Title: thi2 (Thiamine thiazole synthase) in Schizosaccharomyces pombe

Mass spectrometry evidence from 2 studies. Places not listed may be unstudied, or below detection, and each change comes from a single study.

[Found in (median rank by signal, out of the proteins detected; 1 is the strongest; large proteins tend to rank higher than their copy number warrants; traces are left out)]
  cultured cells: rank 40 of 1800 (2 studies, 5 to 76)

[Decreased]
  fission yeast p41-nmt1:slp1 cells grown in EMM; thiamine (3 h, slp1 repression) vs no thiamine (3 h): 2.3× (n=4)
  fission yeast p41-nmt1:slp1 cells grown in EMM; thiamine (4 h, slp1 repression) vs 0 h: 3.8× (n=4)
  fission yeast p41-nmt1:slp1 cells grown in EMM; thiamine (5 h, slp1 repression) vs 0 h: 4.5× (n=4)
  fission yeast p41-nmt1:slp1 cells grown in EMM; thiamine (6 h, slp1 repression) vs 0 h: 6.1× (n=4)